# MYH7 Myosin-7 in Homo sapiens

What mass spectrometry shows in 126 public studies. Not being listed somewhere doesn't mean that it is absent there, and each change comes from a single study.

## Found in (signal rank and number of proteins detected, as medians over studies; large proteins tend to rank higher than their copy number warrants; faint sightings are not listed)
• heart left ventricle	#1 of 3100 (5 studies)
• myocardium	#1 of 2800 (1 study)
• type 1 skeletal muscle fibers	#1 of 1900 (1 study)
• cardiac organoids	#2 of 3900 (1 study)
• left ventricle	#2 of 4700 (4 studies, 1 to 6)
• interventricular septum	#3 of 5400 (1 study)
• iPSC-derived cardiac cells	#4 of 6800 (1 study)
• heart	#3 of 2800 (5 studies, 1 to 15)
• skeletal muscle	#3 of 2100 (17 studies, middle half 2 to 5)
• muscle-tendon tissue	#4 of 3000 (1 study)
• iPSC-derived cardiomyocytes	#6 of 6000 (7 studies, 1 to 740)
• left atrium	#6 of 5300 (1 study)
• skeletal muscle fibers	#4 of 2200 (7 studies, 1 to 5)
• soleus muscle	#6 of 4700 (2 studies, 4 to 8)
• iPSC-derived cardioids	#7 of 4600 (1 study)
• right atrium	#8 of 5200 (2 studies, 6 to 9)
• stem cell-derived cardiomyocyte aggregates	#8 of 4000 (1 study)
• right atrial appendage	#9 of 3900 (1 study)
• skeletal muscle interstitial fluid	#5 of 380 (1 study)
• type 2 skeletal muscle fibers	#13 of 1900 (1 study)
• cardiac microtissue	#24 of 3300 (1 study)
• mitral valve	#30 of 1900 (2 studies, 22 to 39)
• appendix	#72 of 2000 (1 study)
• anus	#83 of 2600 (1 study)
• tonsil	#99 of 2200 (1 study)
• left ventricle myocardium	#120 of 2700 (3 studies, 1 to 140)
• oral squamous cell carcinoma	#210 of 4600 (1 study)
• outer annulus fibrosus	#130 of 1500 (1 study)
• right ventricle myocardium	#180 of 2600 (1 study)
• sonicate fluid	#120 of 1000 (1 study)
• inner annulus fibrosus	#140 of 970 (1 study)
• NP/inner annulus fibrosus	#170 of 990 (1 study)
• thyroid	#260 of 2000 (2 studies)
• stratum corneum	#360 of 3500 (1 study)
• visceral adipose tissue	#300 of 2500 (1 study)
• metastatic pancreatic ductal adenocarcinoma tumor	#510 of 7000 (1 study)
• myotubes	#300 of 2300 (2 studies, 50 to 560)
• midbrain organoids	#550 of 6300 (1 study)
• nucleus pulposus	#230 of 830 (1 study)
• intracranial artery	#230 of 420 (1 study)
• head and neck squamous cell carcinoma tumor	#1100 of 9200 (1 study)
• 3D bone model	#700 of 3300 (1 study)
• feces (microbial community with Homo sapiens)	#570 of 1900 (2 studies, 220 to 910)
• coronary artery	#410 of 880 (1 study)
• prostate	#370 of 720 (1 study)
• intervertebral disc	#540 of 1400 (1 study)
• skin-derived mast cells	#1100 of 4100 (1 study)
• adipose tissue mast cells	#940 of 3000 (1 study)
• B cells	#790 of 2000 (1 study)
• naive B cells	#780 of 1800 (1 study)
• skeletal muscle myotubes	#1100 of 3400 (2 studies, 730 to 1500)
• gingival crevicular fluid	#610 of 880 (1 study)
• CD8+ T cells	#970 of 2100 (1 study)
• drain fluid	#840 of 1500 (1 study)
• iPSC-derived myoblasts	#1900 of 5700 (1 study)
• lymph node perfusate	#1000 of 1500 (1 study)
• PSN1 cells	#2600 of 8900 (1 study)
• VL-17A cells	#2200 of 6100 (1 study)
• melanoma	#2400 of 7300 (1 study)
• occipital artery	#2000 of 4200 (1 study)
• Huh7 xenograft tumor (Homo sapiens with Mus musculus)	#2100 of 4400 (1 study)
• skin mast cells	#1700 of 2900 (1 study)
• lung	#2600 of 6600 (2 studies, 150 to 5100)
• liver	#2600 of 6100 (3 studies, 160 to 4400)
• SEM cells	#3300 of 8100 (1 study)
• pleura	#2800 of 5500 (1 study)
• SW1463 cells	#3600 of 8600 (1 study)
• cortical organoids	#2200 of 3400 (1 study)
• retinal pigment epithelium	#3300 of 7100 (1 study)
• MIA PaCa-2 cells	#3800 of 8600 (1 study)
• PEO1 cells	#3600 of 6300 (1 study)
• Merkel cell carcinoma xenograft tumor (Homo sapiens with Mus musculus)	#4800 of 11000 (1 study)
• mesenchymal stem cells	#3700 of 6300 (1 study)
• U1 cells (Homo sapiens with Human immunodeficiency virus 1)	#4000 of 6400 (1 study)
• breast tumor	#4200 of 6700 (1 study)
• iPSC-derived retinal pigment epithelium	#4800 of 7600 (1 study)
• HCT116 cells	#5000 of 7400 (1 study)
• prefrontal cortex	#5600 of 8500 (1 study)

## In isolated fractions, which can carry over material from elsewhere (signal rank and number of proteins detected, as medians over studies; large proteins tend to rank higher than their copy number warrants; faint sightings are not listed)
• skeletal muscle, mitochondria-enriched fraction	#2 of 1100 (1 study)
• left ventricle, extracellular matrix	#2 of 190 (1 study)
• iPSC-derived cardiomyocytes, culture medium	#77 of 1500 (1 study)
• subventricular zone, extracellular matrix	#60 of 700 (1 study)
• carotid atherosclerotic plaque, extracellular vesicles	#120 of 900 (1 study)
• blood plasma, depleted of abundant proteins	#410 of 1900 (2 studies, 290 to 530)
• A549 cells, late endosomes (Homo sapiens with Influenza A virus)	#1100 of 7200 (1 study)

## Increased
• high-abundance-protein-depleted serum from adult humans; COVID-19 patients vs healthy controls: 1.6× (n=7)
• engineered cardiac microtissues from human embryonic stem cell-derived cardiomyocytes and fibroblasts; hESC-macrophage engraftment vs no macrophages, day 14: 2.1× (n=9)
• human iPSC-derived cardiomyocytes; day 60 vs day 5 of maturation, wild type: 620× (n=3)
• human iPSC-derived cardiomyocytes; day 60 vs day 5 of maturation, cTnC D65A mutant: 94× (n=3)
• immortalized human KM155C25 skeletal muscle satellite cells; differentiation day 2 (48 h) vs proliferating myoblasts (day -1): 1.6× (n=3)
• immortalized human KM155C25 skeletal muscle satellite cells; differentiation day 3 (72 h) vs proliferating myoblasts (day -1): 4× (n=3)
• immortalized human KM155C25 skeletal muscle satellite cells; differentiation day 4 (96 h) vs proliferating myoblasts (day -1): 11× (n=3)
• immortalized human skeletal muscle cells (7304.1 line) in differentiation medium vs immortalized human skeletal muscle cells (7304.1 line) in proliferation medium; differentiation medium vs proliferation medium: quantified only in differentiated control (n=3)
• primary human myotubes differentiated in culture from skeletal muscle myoblasts in serum-free medium; IGF1 supplementation vs none, day 3 of differentiation: 3.4× (n=4)
• primary human myotubes differentiated in culture from skeletal muscle myoblasts in serum-free medium; IGF1 supplementation vs none, day 5 of differentiation: 2.1× (n=4)
• primary human myotubes differentiated in culture from skeletal muscle myoblasts in serum-free medium; IGF1 supplementation vs none, day 9 of differentiation: 2.2× (n=4)
• primary human myotubes differentiated in culture from skeletal muscle myoblasts in serum-free medium; IGF1 supplementation vs none, day 10 of differentiation: 2.3× (n=4); this study has 2 more such comparisons
• human ReNcell neural stem cells differentiated into neurons; day 8 vs day 0 of neuronal induction, 2D culture: 3.2× (n=2)
• full-thickness skin biopsies from leg wounds of healthy older adults; 2 days after wounding vs 1 day after wounding: 2.5× (n=14)
• full-thickness skin biopsies from leg wounds of healthy older adults; 7 days after wounding vs 1 day after wounding: 2.2× (n=14)
• human U937 promonocytic cells; DON plus prostratin vs untreated: 1.4× (n=3)
• urine of adult people; CKD stage 5 vs healthy controls: 42× (n=6)

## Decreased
• human KOLF2.1J iPSCs differentiated into neurons in culture; day 3 of neuronal differentiation vs undifferentiated iPSCs: 2.4× (n=5)
• human OMM2.5 uveal melanoma cells expressing Cas9 with a doxycycline-inducible CDS2 sgRNA; doxycycline-induced CDS2 knockout vs DMSO vehicle: 1.8× (n=3)
• human induced pluripotent stem cell-derived retinal pigment epithelium monolayers; 12 h after enzymatic dissociation vs undissociated monolayer: 1.8× (n=3)
• human induced pluripotent stem cell-derived retinal pigment epithelium monolayers; 48 h after enzymatic dissociation vs undissociated monolayer: 1.8× (n=3)
• human U1 promonocytic cells latently infected with HIV-1; prostratin vs untreated: 1.4× (n=3)

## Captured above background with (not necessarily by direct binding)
• anti-TBC1D4 immunoprecipitates from human skeletal muscle; anti-TBC1D4 pull-down (basal) vs control IgG: 11× (n=4)
• anti-TBC1D4 immunoprecipitates from human skeletal muscle; anti-TBC1D4 pull-down (insulin-stimulated) vs control IgG: 9.1× (n=4)

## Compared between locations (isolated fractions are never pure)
• Homo sapiens A549 cells; late vs early endosomes, infected without amphotericin B: 2.9× higher (n=3)
• Homo sapiens; monocytes vs CD8+ T cells: 3.7× lower (n=4)
• Homo sapiens skeletal muscle; type II vs type I fibers, before training: 21× lower (n=12)
• Homo sapiens skeletal muscle; type II vs type I fibers, before training: 15× lower (n=12)
• Homo sapiens skeletal muscle fibers; fast-twitch vs slow-twitch fibers, before training: 38× lower (n=5)
• Homo sapiens; type 2 vs type 1 fibres, before training: 13× lower (n=5)

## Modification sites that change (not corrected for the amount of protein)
• K106 ubiquitylation (GlyGly on lysine) (P12883): left atrial appendage tissue of patients undergoing cardiac valve surgery; atrial fibrillation vs sinus rhythm: 2.4× higher (n=3)
• K1082 ubiquitylation (GlyGly on lysine) (P12883): left atrial appendage tissue of patients undergoing cardiac valve surgery; atrial fibrillation vs sinus rhythm: 2.5× higher (n=3)
• K1106 ubiquitylation (GlyGly on lysine) (P12883): left atrial appendage tissue of patients undergoing cardiac valve surgery; atrial fibrillation vs sinus rhythm: 3.1× higher (n=3)
• K1247 ubiquitylation (GlyGly on lysine) (P12883): left atrial appendage tissue of patients undergoing cardiac valve surgery; atrial fibrillation vs sinus rhythm: 3× higher (n=3)
• K1279 ubiquitylation (GlyGly on lysine) (P12883): left atrial appendage tissue of patients undergoing cardiac valve surgery; atrial fibrillation vs sinus rhythm: 3.2× higher (n=3)
• K1294 ubiquitylation (GlyGly on lysine) (P12883): left atrial appendage tissue of patients undergoing cardiac valve surgery; atrial fibrillation vs sinus rhythm: 6.3× higher (n=3)
• K1305 ubiquitylation (GlyGly on lysine) (P12883): left atrial appendage tissue of patients undergoing cardiac valve surgery; atrial fibrillation vs sinus rhythm: 3.4× higher (n=3)
• K1316 ubiquitylation (GlyGly on lysine) (P12883): left atrial appendage tissue of patients undergoing cardiac valve surgery; atrial fibrillation vs sinus rhythm: 3.6× higher (n=3)
• K1324 ubiquitylation (GlyGly on lysine) (P12883): left atrial appendage tissue of patients undergoing cardiac valve surgery; atrial fibrillation vs sinus rhythm: 3.5× higher (n=3)
• K1410 ubiquitylation (GlyGly on lysine) (P12883): left atrial appendage tissue of patients undergoing cardiac valve surgery; atrial fibrillation vs sinus rhythm: 5.4× higher (n=3)
• K1503 ubiquitylation (GlyGly on lysine) (P12883): left atrial appendage tissue of patients undergoing cardiac valve surgery; atrial fibrillation vs sinus rhythm: 3× higher (n=3)
• K1521 ubiquitylation (GlyGly on lysine) (P12883): left atrial appendage tissue of patients undergoing cardiac valve surgery; atrial fibrillation vs sinus rhythm: 3.6× higher (n=3)
• K1528 ubiquitylation (GlyGly on lysine) (P12883): left atrial appendage tissue of patients undergoing cardiac valve surgery; atrial fibrillation vs sinus rhythm: 2.9× higher (n=3)
• K1557 ubiquitylation (GlyGly on lysine) (P12883): left atrial appendage tissue of patients undergoing cardiac valve surgery; atrial fibrillation vs sinus rhythm: 2.8× higher (n=3)
• K1729 ubiquitylation (GlyGly on lysine) (P12883): left atrial appendage tissue of patients undergoing cardiac valve surgery; atrial fibrillation vs sinus rhythm: 4.9× higher (n=3)
• K1831 ubiquitylation (GlyGly on lysine) (P12883): left atrial appendage tissue of patients undergoing cardiac valve surgery; atrial fibrillation vs sinus rhythm: 2.9× higher (n=3)
• K1848 ubiquitylation (GlyGly on lysine) (P12883): left atrial appendage tissue of patients undergoing cardiac valve surgery; atrial fibrillation vs sinus rhythm: 2.9× higher (n=3)
• K1930 ubiquitylation (GlyGly on lysine) (P12883): left atrial appendage tissue of patients undergoing cardiac valve surgery; atrial fibrillation vs sinus rhythm: 2.7× higher (n=3)
• K34 ubiquitylation (GlyGly on lysine) (P12883): left atrial appendage tissue of patients undergoing cardiac valve surgery; atrial fibrillation vs sinus rhythm: 2.9× higher (n=3)
• K35 ubiquitylation (GlyGly on lysine) (P12883): left atrial appendage tissue of patients undergoing cardiac valve surgery; atrial fibrillation vs sinus rhythm: 2.8× higher (n=3)
• K351 ubiquitylation (GlyGly on lysine) (P12883): left atrial appendage tissue of patients undergoing cardiac valve surgery; atrial fibrillation vs sinus rhythm: 5.2× higher (n=3)
• K413 ubiquitylation (GlyGly on lysine) (P12883): left atrial appendage tissue of patients undergoing cardiac valve surgery; atrial fibrillation vs sinus rhythm: 2.9× higher (n=3)
• K429 ubiquitylation (GlyGly on lysine) (P12883): left atrial appendage tissue of patients undergoing cardiac valve surgery; atrial fibrillation vs sinus rhythm: 1.9× higher (n=3)
• K43 ubiquitylation (GlyGly on lysine) (P12883): left atrial appendage tissue of patients undergoing cardiac valve surgery; atrial fibrillation vs sinus rhythm: 2.3× higher (n=3)
• K559 ubiquitylation (GlyGly on lysine) (P12883): left atrial appendage tissue of patients undergoing cardiac valve surgery; atrial fibrillation vs sinus rhythm: 3.8× higher (n=3)
• K565 ubiquitylation (GlyGly on lysine) (P12883): left atrial appendage tissue of patients undergoing cardiac valve surgery; atrial fibrillation vs sinus rhythm: 1.7× higher (n=3)
• K58 ubiquitylation (GlyGly on lysine) (P12883): left atrial appendage tissue of patients undergoing cardiac valve surgery; atrial fibrillation vs sinus rhythm: 2.4× higher (n=3)
• K635 ubiquitylation (GlyGly on lysine) (P12883): left atrial appendage tissue of patients undergoing cardiac valve surgery; atrial fibrillation vs sinus rhythm: 3.9× higher (n=3)
• K67 ubiquitylation (GlyGly on lysine) (P12883): left atrial appendage tissue of patients undergoing cardiac valve surgery; atrial fibrillation vs sinus rhythm: 2.2× higher (n=3)
• K72 ubiquitylation (GlyGly on lysine) (P12883): left atrial appendage tissue of patients undergoing cardiac valve surgery; atrial fibrillation vs sinus rhythm: 3.5× higher (n=3)
• K744 ubiquitylation (GlyGly on lysine) (P12883): left atrial appendage tissue of patients undergoing cardiac valve surgery; atrial fibrillation vs sinus rhythm: 2.5× higher (n=3)
• K83 ubiquitylation (GlyGly on lysine) (P12883): left atrial appendage tissue of patients undergoing cardiac valve surgery; atrial fibrillation vs sinus rhythm: 3.7× higher (n=3)
• K841 ubiquitylation (GlyGly on lysine) (P12883): left atrial appendage tissue of patients undergoing cardiac valve surgery; atrial fibrillation vs sinus rhythm: 2.9× higher (n=3)
• K853 ubiquitylation (GlyGly on lysine) (P12883): left atrial appendage tissue of patients undergoing cardiac valve surgery; atrial fibrillation vs sinus rhythm: 2.6× higher (n=3)
• K865 ubiquitylation (GlyGly on lysine) (P12883): left atrial appendage tissue of patients undergoing cardiac valve surgery; atrial fibrillation vs sinus rhythm: 4.3× higher (n=3)
• K951 ubiquitylation (GlyGly on lysine) (P12883): left atrial appendage tissue of patients undergoing cardiac valve surgery; atrial fibrillation vs sinus rhythm: 2.6× higher (n=3)
• K997 ubiquitylation (GlyGly on lysine) (P12883): left atrial appendage tissue of patients undergoing cardiac valve surgery; atrial fibrillation vs sinus rhythm: 3.7× higher (n=3)
• S1102 phosphorylation (P12883): left ventricle myocardium of adult humans; advanced heart failure vs non-failing control: 1.7× lower (n=8)
• S1275 phosphorylation (P12883): left ventricle myocardium of adult humans; advanced heart failure vs non-failing control: 1.9× lower (n=8)
• S1519 phosphorylation (P12883): left ventricle myocardium of adult humans; advanced heart failure vs non-failing control: 1.7× lower (n=8)
• S738 phosphorylation (P12883): left ventricle myocardium of adult humans; advanced heart failure vs non-failing control: 2.3× lower (n=8)
• S948 phosphorylation (P12883): left ventricle myocardium of adult humans; advanced heart failure vs non-failing control: 1.7× lower (n=8)
• T1019 phosphorylation (P12883): left ventricle myocardium of adult humans; advanced heart failure vs non-failing control: 1.5× lower (n=8)
• Y1308 phosphorylation (P12883): left ventricle myocardium of adult humans; advanced heart failure vs non-failing control: 1.7× lower (n=8)
• Y1852 phosphorylation (P12883): left ventricle myocardium of adult humans; advanced heart failure vs non-failing control: 1.6× lower (n=8)